Title: Chlorocebus sabaeus LNPEP – Leucyl and cystinyl aminopeptidase

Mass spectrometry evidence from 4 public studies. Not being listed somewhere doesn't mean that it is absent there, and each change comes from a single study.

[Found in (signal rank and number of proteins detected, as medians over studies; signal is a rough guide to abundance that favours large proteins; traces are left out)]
- COS-7 cells  rank 2600 of 7900 (1 study)
- Vero E6 cells (Chlorocebus sabaeus with Severe acute respiratory syndrome coronavirus 2)  rank 2900 of 4400 (3 studies, 2100 to 3900)
- Vero E6 cells  rank 3900 of 6100 (1 study)